Oryza sativa Synaptotagmin-5 (OsJ_26818)

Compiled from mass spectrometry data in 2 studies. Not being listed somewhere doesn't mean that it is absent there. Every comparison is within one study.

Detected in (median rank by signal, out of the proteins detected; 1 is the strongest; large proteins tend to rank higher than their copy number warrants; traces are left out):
leaf  rank 2500 of 7700 (2 studies, 1600 to 3400)
seed  rank 2400 of 6000 (1 study)

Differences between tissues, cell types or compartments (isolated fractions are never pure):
Oryza sativa | seed vs leaf | 1.7-fold lower (n=3)